**ACSL4 – Acyl-CoA synthetase long chain family member 4, Cavia porcellus [H0UWG6]**

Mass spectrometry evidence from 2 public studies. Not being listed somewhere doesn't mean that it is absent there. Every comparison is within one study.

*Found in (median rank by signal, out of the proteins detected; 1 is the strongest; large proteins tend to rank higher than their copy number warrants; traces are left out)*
• choroid: #3500 of 6700 (1 study)
• sclera: #4200 of 6100 (1 study)
• retina: #4500 of 6600 (1 study)

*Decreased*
• aortic constriction plus isoproterenol heart failure vs sham control, in left ventricle free wall of guinea pig hearts: 1.3× (n=4)